**PBANKA_0617200 – 40S ribosomal protein S10, putative, Plasmodium berghei**

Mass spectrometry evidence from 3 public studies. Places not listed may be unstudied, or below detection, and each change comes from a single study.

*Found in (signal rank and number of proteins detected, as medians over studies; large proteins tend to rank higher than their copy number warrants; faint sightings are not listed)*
zygotes: #400 of 1200 (1 study)
salivary gland (Anopheles gambiae with Plasmodium berghei): #860 of 3000 (1 study)
schizonts: #880 of 1800 (1 study)

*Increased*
salivary glands of adult female Anopheles gambiae mosquitoes | Plasmodium berghei infection vs uninfected | quantified only in P. berghei infected (n=3)